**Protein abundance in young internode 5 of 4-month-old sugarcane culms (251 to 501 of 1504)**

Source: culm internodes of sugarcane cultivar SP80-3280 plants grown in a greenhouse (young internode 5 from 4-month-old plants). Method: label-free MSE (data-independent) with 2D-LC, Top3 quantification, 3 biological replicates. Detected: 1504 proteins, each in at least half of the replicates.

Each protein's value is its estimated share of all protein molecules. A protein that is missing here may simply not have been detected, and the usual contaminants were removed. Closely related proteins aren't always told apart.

| Gene or accession | Description | Share (%) | Seen in |
| --- | --- | --- | --- |
| SCCCCL3001F10.b | phosphoenolpyruvate carboxylase | 0.091 | 3/3 |
| SCBFRZ2016G12 | 60s ribosomal protein l10 3 | 0.09 | 3/3 |
| SCCCCL3120F02 | t complex protein 1 subunit zeta | 0.09 | 3/3 |
| SCVPLR2012H07 | soluble inorganic pyrophosphatase | 0.09 | 3/3 |
| SCCCLR1066H09 | alcohol dehydrogenase class 3 | 0.089 | 3/3 |
| SCACLR1127F07 | elongation factor 1 beta | 0.089 | 3/3 |
| SCEZLB1006F11 | phosphoglycerate kinase | 0.089 | 3/3 |
| SCQSLB1049H01 | glycine rich rna binding protein 2 | 0.088 | 2/3 |
| SCCCLR1022A05 | mitochondrial processing peptidase alpha subunit | 0.088 | 3/3 |
| SCCCCL2001B01.b | gda1 cd39 family expressed | 0.088 | 3/3 |
| SCCCRZ2004A11 | annexin p33 | 0.087 | 3/3 |
| SCQGLR1041A05 | heat shock protein sti | 0.087 | 3/3 |
| SCJFRZ1007A10 | betaine aldehyde dehydrogenase | 0.087 | 3/3 |
| SCCCLR1C07F11 | 60s ribosomal protein l32 | 0.086 | 3/3 |
| SCCCLR2C01F11 | 40s ribosomal protein s10 | 0.086 | 3/3 |
| SCCCLR2C01H04 | wound stress protein precursor | 0.086 | 3/3 |
| SCVPRT2078D02 | chaperonin cpn60 mitochondrial precursor | 0.085 | 3/3 |
| SCQGLR1062E12 | glyoxalase i | 0.085 | 3/3 |
| SCEZLR1031A11 | acetyl cytosolic 1 | 0.085 | 3/3 |
| SCCCRZ2C04B02 | proteasome subunit beta type 6 precursor | 0.084 | 3/3 |
| SCCCCL3001B09.b | aconitate hydratase 1 | 0.084 | 3/3 |
| SCCCLR1024A05 | transaldolase 2 | 0.084 | 3/3 |
| SCEZRZ1014D09 | coatmer beta subunit beta coat protein beta cop | 0.084 | 3/3 |
| SCRFHR1007E04 | subtilisin like proteinase | 0.083 | 3/3 |
| SCCCRZ2C04D08 | gtp binding nuclear protein ran a1 | 0.083 | 2/3 |
| SCCCRZ1C01A05 | nls receptor | 0.083 | 3/3 |
| SCCCLR1022B11 | cysteine protease 1 precursor | 0.083 | 3/3 |
| SCBGLR1002D03 | proteasome subunit beta type 1 | 0.083 | 3/3 |
| SCCCCL3001B10.b | b chain semi active e176q mutant of rice a plant glucosidase | 0.082 | 3/3 |
| SCCCLR1022H03 | glycine cleavage system h protein 1 | 0.082 | 3/3 |
| SCCCLR1C02B02 | aconitate cytoplasmic | 0.082 | 3/3 |
| SCEZRZ1016D05 | polyphenol oxidase | 0.081 | 3/3 |
| SCCCLR1001E04 | chloroplast ribulose bisphosphate carboxylase oxygenase small subunit | 0.081 | 3/3 |
| SCJFRZ2015B10 | hypothetical protein SORBIDRAFT 02g043220 Sorghum bicolor | 0.081 | 3/3 |
| SCBFLR1039A03 | polyphenol oxidase | 0.08 | 3/3 |
| SCCCLR1001G12 | gdp dissociation inhibitor | 0.08 | 3/3 |
| SCCCLR1C01D02 | transcription factor expressed | 0.08 | 3/3 |
| SCCCLR1048G12 | proteasome subunit beta type 2 | 0.079 | 3/3 |
| SCJFLR1074A11 | chlorophyll a b binding protein 2 | 0.079 | 3/3 |
| SCCCRZ2C03D05 | glutamate decarboxylase | 0.078 | 3/3 |
| SCSGAM1095C10 | prs4 orysj ame full 26s protease regulatory subunit 4 homolog ame full tat binding protein homolog | 0.078 | 3/3 |
| SCEQRT2094B05 | glycine rich rna binding protein 7 | 0.078 | 3/3 |
| SCBGLR1002F11 | alpha 3 subunit of 20s proteasome | 0.077 | 3/3 |
| SCCCCL4004C09 | hypothetical protein SORBIDRAFT 03g006650 Sorghum bicolor | 0.077 | 3/3 |
| SCCCLR1065E06 | aquaporin pip2 1 | 0.077 | 2/3 |
| SCCCLR1C06F07 | t complex protein 1 subunit gamma | 0.077 | 3/3 |
| SCCCLB1C03G10 | dimethylmalate lyase like isoform 1 | 0.077 | 3/3 |
| SCEZLR1009F06 | pyruvate dehydrogenase e1 beta subunit isoform 2 | 0.077 | 3/3 |
| SCCCRZ2002H06 | aspartic proteinase oryzasin 1 precursor | 0.077 | 3/3 |
| SCCCLR1C02E07 | 60s ribosomal protein l22 2 | 0.076 | 3/3 |
| SCJFRZ2031H09 | membrane steroid binding protein 1 | 0.076 | 3/3 |
| SCQSLR1040E09 | 6 phosphogluconate dehydrogenase2 | 0.076 | 3/3 |
| SCJLST1027D09 | glutathione s transferase | 0.076 | 3/3 |
| SCQGLR1085E12 | kelch repeat containing protein | 0.076 | 3/3 |
| SCCCLR1048F11 | 40s ribosomal protein s8 | 0.075 | 3/3 |
| SCUTLR2023A09 | cortical cell delineating protein precursor | 0.075 | 3/3 |
| SCSFSB1106D06 | nadp dependent oxidoreductase p2 | 0.075 | 3/3 |
| SCCCLR2C02C11 | 60s ribosomal protein l38 | 0.075 | 3/3 |
| SCCCRZ2001A04 | 2 hydroxy 3 oxopropionate reductase | 0.075 | 3/3 |
| SCCCRZ2002C12 | 40s ribosomal protein s18 | 0.074 | 3/3 |
| SCRFLR1012F02 | alpha glucan protein synthase | 0.074 | 3/3 |
| SCRFLR2038F04 | heat shock 70 kda protein 4 | 0.074 | 3/3 |
| SCCCCL4009H11 | af236369 1 prohibitin | 0.074 | 3/3 |
| SCEPLR1051E09 | pop3 peptide | 0.074 | 3/3 |
| SCACLR1127B10 | 40s ribosomal protein s21 like | 0.073 | 3/3 |
| SCCCLB1025B04 | vacuolar atp synthase subunit e | 0.073 | 3/3 |
| SCCCLR2001B04 | glycine rich rna binding protein | 0.073 | 3/3 |
| SCCCLR1001H11 | cosa orysj ame full costars family protein | 0.073 | 3/3 |
| SCMCAM2080D01.b | chalcone flavanone isomerase family expressed | 0.072 | 3/3 |
| SCRFLR1034B02 | dead box atp dependent rna helicase 56 like | 0.072 | 3/3 |
| SCCCLR1024D12 | succinyl ligase beta chain | 0.072 | 3/3 |
| SCCCLR2001A12 | minor allergen alt a 7 | 0.072 | 3/3 |
| SCEQLB1063E01 | 60s ribosomal protein l6 | 0.072 | 3/3 |
| SCVPRT2077G09 | atp synthase subunit mitochondrial like isoform 1 | 0.072 | 3/3 |
| SCUTLR2023H05 | r40g2 protein | 0.071 | 3/3 |
| SCCCCL1002A05.b | ubiquitin carboxyl terminal hydrolase 6 | 0.071 | 3/3 |
| SCJLLR1011C10 | aspartate aminotransferase | 0.071 | 3/3 |
| SCCCLR1024F02 | dna repair protein rad23 | 0.071 | 3/3 |
| SCCCST3001E10 | hypothetical protein SORBIDRAFT 10g021150 Sorghum bicolor | 0.071 | 3/3 |
| SCVPRT2080F12 | dead box atp dependent rna helicase 56 like | 0.071 | 3/3 |
| SCVPRZ2039D07 | vacuolar atp synthase subunit c | 0.071 | 3/3 |
| SCCCCL4013G04 | heat shock 70 kda protein 4 | 0.07 | 3/3 |
| SCCCCL1002F12.b | enoyl acp reductase | 0.07 | 3/3 |
| SCJLRT1017E09 | cytosolic chaperonin delta subunit | 0.07 | 3/3 |
| SCCCRZ1003A03 | heat shock 70 kda protein | 0.07 | 3/3 |
| SCUTLR2008B04 | 3 oxoacyl synthase i | 0.07 | 3/3 |
| SCCCRZ1004G05 | chaperonin 60 beta precursor | 0.069 | 3/3 |
| SCBGLR1120F10 | 60s ribosomal protein l17 | 0.069 | 3/3 |
| SCCCLR1048G01 | asparaginyl trna cytoplasmic 3 | 0.069 | 3/3 |
| SCEPLR1051G01 | glycine rich rna binding protein 2 | 0.069 | 3/3 |
| SCJFRT1007H07 | af271894 1 lipoxygenase | 0.069 | 3/3 |
| SCCCRZ1C01H05 | loc100285980 precursor | 0.069 | 3/3 |
| SCJLLR1054E03 | macrophage migration inhibitory factor | 0.069 | 2/3 |
| SCEQLR1091B11 | 40s ribosomal protein s12 | 0.068 | 3/3 |
| SCJLLR1054F11 | 40s ribosomal protein s12 | 0.068 | 2/3 |
| SCSGST1068E11 | serine threonine protein phosphatase 2a 55 kda regulatory subunit b beta isoform like | 0.068 | 2/3 |
| SCRLFL1011G08 | 40s ribosomal protein s17 4 | 0.068 | 3/3 |
| SCCCLR1048F08 | 26s proteasome non atpase regulatory subunit 14 | 0.068 | 3/3 |
| SCRFLR2037A12 | latex abundant protein | 0.068 | 3/3 |
| SCCCRZ2C01G01 | stem specific protein tsjt1 | 0.068 | 3/3 |
| SCEQRT1024D03 | peroxidase 24 precursor | 0.068 | 3/3 |
| SCJFRZ2015G01 | 60s ribosomal protein l18 | 0.067 | 3/3 |
| SCRUHR1073C07 | vacuolar atp synthase 16 kda proteolipid subunit | 0.066 | 3/3 |
| SCCCCL3140C10 | cysteine synthase precursor | 0.066 | 3/3 |
| SCCCLR1079A02 | caffeoyl 3 o methyltransferase 1 | 0.066 | 2/3 |
| SCCCLR1024E10 | ketol acid reductoisomerase | 0.066 | 3/3 |
| SCCCCL3001B04.b | prolyl trna synthetase like | 0.066 | 3/3 |
| SCCCLR1024H05 | adenine nucleotide translocator | 0.066 | 3/3 |
| SCCCRZ2001F12 | aluminum induced protein | 0.066 | 3/3 |
| SCSFRT2068D12 | abscisic stress ripening protein 2 | 0.065 | 3/3 |
| SCUTLR2008B03 | hypothetical protein SORBIDRAFT 09g026550 Sorghum bicolor | 0.065 | 3/3 |
| SCRFLR1012E06 | scrk1 maize ame full fructokinase 1 ame full 1 | 0.065 | 3/3 |
| SCAGSD1040G09 | tubulin beta 2 | 0.065 | 3/3 |
| SCBFRZ2017B11 | novel protein | 0.065 | 3/3 |
| SCCCCL4011B08 | 2 isopropylmalate synthase b | 0.065 | 3/3 |
| SCEQLB1065A03 | translational elongation factor ef | 0.065 | 3/3 |
| SCCCLR1065B07 | hsc70 interacting protein | 0.064 | 3/3 |
| SCCCLR1022B05 | proteasome subunit alpha type 5 | 0.064 | 3/3 |
| SCMCFL5006A05 | cap protein | 0.064 | 3/3 |
| SCEPRZ1010H09 | dynamin related protein 1a | 0.064 | 3/3 |
| SCEZRZ1014C04 | osmotin like protein precursor | 0.064 | 3/3 |
| SCBFRZ2017F08 | pantothenate kinase 4 | 0.064 | 3/3 |
| SCJLRT1021G03 | mitochondrial processing peptidase | 0.063 | 3/3 |
| SCCCCL4015D08 | e chain localization of the small subunit ribosomal proteins into a a cryo em map of triticum aestiv | 0.063 | 2/3 |
| SCQGLR1041A10 | glyoxysomal fatty acid beta oxidation multifunctional protein mfp a | 0.063 | 3/3 |
| SCUTLR2030A05 | importin subunit beta 1 like | 0.063 | 3/3 |
| SCVPRT2080B07 | thaumatin like protein precursor | 0.063 | 3/3 |
| SCEPRZ3047D12 | vamp protein sec22 | 0.062 | 2/3 |
| SCCCCL7001D08 | cold shock protein 1 | 0.062 | 3/3 |
| SCVPRT2081D11 | flavoprotein wrba like isoform 1 | 0.061 | 3/3 |
| SCCCCL3120E12 |  | 0.061 | 3/3 |
| SCCCLR1C05G05 | 60s ribosomal protein l10a 1 | 0.061 | 3/3 |
| SCCCCL6005C02 | eukaryotic translation initiation factor 2 alpha subunit | 0.061 | 3/3 |
| SCMCLR1053F09 | rna recognition motif family expressed | 0.061 | 3/3 |
| SCCCLR1C08H04 | hypothetical protein SORBIDRAFT 10g000230 Sorghum bicolor | 0.061 | 3/3 |
| SCCCLR1069B04 | glycyl trna synthetase like protein | 0.061 | 3/3 |
| SCCCRZ1002C06 | uridylate kinase | 0.061 | 3/3 |
| SCCCCL3080C04 | 60s ribosomal protein l6 like isoform 1 | 0.061 | 3/3 |
| SCBGLR1114F09 | chitinase iii like protein | 0.061 | 3/3 |
| SCCCLR1C03G09 | chalcone flavanone isomerase1 | 0.061 | 3/3 |
| SCCCLB1004B09 | peroxidase 39 precursor | 0.061 | 3/3 |
| SCCCHR1003C05 | 60s acidic ribosomal protein p2a | 0.061 | 3/3 |
| SCBGLR1114G09 | oxygen evolving enhancer protein 3 1 | 0.06 | 3/3 |
| SCCCSD1094H05 | cytochrome b5 | 0.06 | 2/3 |
| SCAGLR1021D02 | ubiquitin conjugating enzyme e2 n | 0.06 | 3/3 |
| SCRFLR2034C11 | membrane steroid binding protein 1 | 0.06 | 3/3 |
| SCVPLR1049F01 | 26s proteasome regulatory particle triple a atpase subunit5a | 0.06 | 3/3 |
| SCQGLR1086H03 | hsp20 alpha crystallin family protein | 0.059 | 3/3 |
| SCCCRT3002G10 | hessian fly response gene 1 protein | 0.059 | 3/3 |
| SCCCCL4008F04 | 40s ribosomal protein s27 | 0.059 | 3/3 |
| SCCCST2003C12 | alcohol dehydrogenase 1 | 0.059 | 2/3 |
| SCCCRZ1001C08 | 60s ribosomal protein l4 | 0.059 | 3/3 |
| SCCCCL3080G05 | nhp2 like protein 1 | 0.058 | 3/3 |
| SCBGFL5081F09 | 60s ribosomal protein l23a | 0.058 | 3/3 |
| SCCCLR2C01H11 | microtubule associated protein map65 1a | 0.058 | 3/3 |
| SCCCCL4009F05 | beta d xylosidase 4 like | 0.058 | 3/3 |
| SCEQLB1064D12 | protochlorophyllide reductase b | 0.058 | 3/3 |
| SCCCRZ1C01H06 | hypothetical protein SORBIDRAFT 08g001950 Sorghum bicolor | 0.058 | 3/3 |
| SCSGRT2066A01 | fumarylacetoacetate hydrolase | 0.058 | 3/3 |
| SCCCRT2001E04 | glyoxysomal fatty acid beta oxidation multifunctional protein mfp a like | 0.058 | 3/3 |
| SCCCLR2001F09 | 40s ribosomal protein s3a | 0.058 | 2/3 |
| SCEPCL6020A07 | gtp binding protein ptd004 | 0.057 | 3/3 |
| SCJFHR1032D11 | glutamine synthetase | 0.057 | 2/3 |
| SCEQLR1050G05 | elongation factor 1 beta | 0.057 | 3/3 |
| SCCCCL4009B07 | villin 2 like isoform 1 | 0.057 | 3/3 |
| SCCCLR1077D09 | 26s protease regulatory subunit 6b | 0.057 | 3/3 |
| SCCCCL3080H03 | glutamate dehydrogenase | 0.057 | 3/3 |
| SCCCLR1024G01 | low quality protein alanyl trna synthetase like | 0.057 | 3/3 |
| SCAGLR2033E02 | clc2 orysj ame full clathrin light chain 2 | 0.056 | 3/3 |
| SCCCLB1023F09 | cathepsin b like | 0.056 | 3/3 |
| SCQGLR1085G12 | nadh ubiquinone oxidoreductase 24 kda subunit | 0.056 | 3/3 |
| SCJFRZ2013F04 | peroxidase 24 precursor | 0.056 | 3/3 |
| SCCCLR1001C09 | proteasome subunit beta type 3 | 0.056 | 2/3 |
| SCJFLR1035G04 | pro resilin precursor | 0.056 | 3/3 |
| SCCCCL3004H02.b | proliferation associated protein 2g4 | 0.055 | 3/3 |
| SCJFRZ2010D05 | proteasome subunit alpha type 7 | 0.055 | 3/3 |
| SCJLLR1033G05 | 40s ribosomal protein s25 1 | 0.055 | 3/3 |
| SCUTLR1037F12 | 60s ribosomal protein l5 1 | 0.055 | 3/3 |
| SCEPLR1051C09 | multidomain cystatin | 0.055 | 3/3 |
| SCBFLR1026E07 | coatomer subunit gamma | 0.055 | 3/3 |
| SCCCLR1068D08 | proteasome subunit beta type 7 a precursor | 0.055 | 3/3 |
| SCCCCL3120F07 | proteasome subunit beta type 4 precursor | 0.054 | 3/3 |
| SCCCLR2C02D12 | chlorophyll a b binding apoprotein cp26 precursor | 0.054 | 3/3 |
| SCCCLR2002F10 | histidine triad nucleotide binding protein | 0.054 | 3/3 |
| SCCCLR1C01D05 | heat shock cognate 70 kda expressed | 0.054 | 3/3 |
| SCCCRZ1004C09 | 26s proteasome non atpase regulatory subunit 13 | 0.053 | 3/3 |
| SCJFLR1073B11 | transcription factor | 0.053 | 3/3 |
| SCCCLR1048H12 | 40s ribosomal protein s19 | 0.053 | 2/3 |
| SCCCCL3001F05 | ru large subunit binding protein subunit beta | 0.053 | 3/3 |
| SCJFRZ2033G07 | nonspecific lipid transfer protein 4 precursor | 0.053 | 2/3 |
| SCVPLR1028D03 | rna binding protein rp120 | 0.052 | 3/3 |
| SCCCLR2002B07 | chaperone protein dnaj 10 | 0.052 | 3/3 |
| SCCCRZ1002E08 | plasma membrane intrinsic protein | 0.052 | 3/3 |
| SCACLR2007H10 | va0d orysj ame full probable v type proton atpase subunit d short v atpase subunit d ame full vacu | 0.052 | 3/3 |
| SCEZLB1009E10 | 40s ribosomal protein | 0.052 | 2/3 |
| SCCCLR2C02D03 | ru large subunit binding protein subunit alpha | 0.052 | 3/3 |
| SCEPLB1043E09 | rab gdp dissociation inhibitor alpha | 0.052 | 3/3 |
| SCCCCL4002B05 | t complex protein 1 subunit epsilon | 0.052 | 3/3 |
| SCVPRZ2037B11 | dihydropyrimidine dehydrogenase | 0.052 | 3/3 |
| SCBGLR1117A05 | ran binding protein 1 | 0.052 | 3/3 |
| SCBGLR1047F09 | uncharacterized protein LOC100382777 Zea mays | 0.051 | 3/3 |
| SCEPRZ1009B12 | triosephosphate cytosolic | 0.051 | 3/3 |
| SCCCST2001A03 | unknown Zea mays | 0.051 | 3/3 |
| SCEPRT2047C10 | adenosine deaminase | 0.051 | 2/3 |
| SCQGLR1086B07 | selenium binding protein | 0.051 | 3/3 |
| SCCCRT1003F01 | cytosolic glutathione reductase | 0.051 | 3/3 |
| SCMCST1051C02 | uncharacterized protein LOC100272926 Zea mays | 0.05 | 3/3 |
| SCEQLR1091B01 | copper chaperone | 0.05 | 3/3 |
| SCCCLR1024H08 | hypothetical protein SORBIDRAFT 08g008400 Sorghum bicolor | 0.05 | 3/3 |
| SCSGLR1045F12 | rl11 orysj ame full 60s ribosomal protein l11 | 0.05 | 3/3 |
| SCEPAM2053F09 | cyclase dehydrase family protein | 0.05 | 3/3 |
| SCEQLB1066E08 | loc100284659 precursor | 0.05 | 3/3 |
| SCEPRZ3047F05 | dihydrolipoamide s acetyltransferase1 | 0.05 | 3/3 |
| SCCCLR2002C09 | 60s ribosomal protein l28 | 0.05 | 3/3 |
| SCRFLR1034A04 | sec13 related protein | 0.05 | 3/3 |
| SCSGLR1045A06 | 40s ribosomal protein sa | 0.05 | 3/3 |
| SCJFLR1017B03 | sex determination protein tasselseed 2 | 0.05 | 3/3 |
| SCJFRZ1005G06 | aconitate cytoplasmic | 0.049 | 3/3 |
| SCQSLB1049G04 | ml domain protein | 0.049 | 3/3 |
| SCJFRT1008E10 | af486280 1 cytosolic 6 phosphogluconate dehydrogenase | 0.049 | 3/3 |
| SCBGLR1119D03 | protochlorophyllide reductase a | 0.049 | 3/3 |
| SCCCST1006A11 | glycine dehydrogenase | 0.049 | 3/3 |
| SCUTLR2030E06 | alpha glucan phosphorylase h isozyme | 0.049 | 3/3 |
| SCCCLR1075B02 | ras related protein ric1 | 0.049 | 3/3 |
| SCJLRZ1027C05 | dna damage inducible protein | 0.049 | 3/3 |
| SCRULR1020D11 | fructose bisphosphate aldolase | 0.048 | 3/3 |
| SCAGLB1069A07 | peroxisomal fatty acid beta oxidation multifunctional protein | 0.048 | 3/3 |
| SCEPRZ1009H12 | thioredoxin peroxidase | 0.048 | 3/3 |
| SCJLRZ1024A09 | succinate dehydrogenase iron protein subunit | 0.048 | 3/3 |
| SCCCLR2001H12 | mnd1 interacting protein 1 like | 0.048 | 2/3 |
| SCEQRT1033H09 | mitochondrial prohibitin complex protein 2 | 0.048 | 3/3 |
| SCCCST2003F12 | bifunctional aspartokinase homoserine dehydrogenase | 0.048 | 3/3 |
| SCCCLR1022D02 | vacuolar atpase subunit h protein | 0.048 | 3/3 |
| SCCCLR1C04H06 | 26s proteasome non atpase regulatory subunit 1 like | 0.047 | 2/3 |
| SCEZRZ1014F10 | thioredoxin peroxidase 1 | 0.047 | 3/3 |
| SCCCRZ1002B03 | tpa class iii peroxidase 39 precursor | 0.047 | 3/3 |
| SCAGLR2033D10 | serine hydroxymethyltransferase | 0.047 | 3/3 |
| SCCCCL3140G05 | 26s proteasome non atpase regulatory subunit 11 | 0.047 | 3/3 |
| SCQGLR1019H01 | 26s proteasome non atpase regulatory subunit 4 | 0.047 | 3/3 |
| SCCCLR1065E11 | hypothetical protein SORBIDRAFT 03g008950 Sorghum bicolor | 0.047 | 3/3 |
| SCCCLR1077F04 | elongation factor tu | 0.047 | 3/3 |
| SCEQRT1028A11 | eukaryotic translation initiation factor 6 | 0.047 | 3/3 |
| SCCCRZ1003G07 | uridine monophosphate synthase | 0.046 | 3/3 |
| SCBFLR1026E04 | glucose 6 phosphate 1 epimerase like | 0.046 | 3/3 |
| SCCCRZ2001F10 | mitochondrial aldehyde dehydrogenase | 0.046 | 3/3 |
| SCRFLR1012B11 | eukaryotic initiation factor 4f subunit p82 34 eif 4f p82 34 | 0.046 | 3/3 |
| SCCCRZ2001H09 | ubiquitin conjugating enzyme e2 17 kda | 0.046 | 3/3 |
| SCCCLR1070D04 | pyruvate cytosolic isozyme | 0.046 | 3/3 |
| SCCCCL3003D05.b | nadh ubiquinone oxidoreductase 51 kda subunit | 0.046 | 3/3 |
| SCCCLB1003G10 | disease resistance response protein 206 | 0.046 | 3/3 |
| SCRUFL4021H03 | hsp20 alpha crystallin family protein | 0.046 | 3/3 |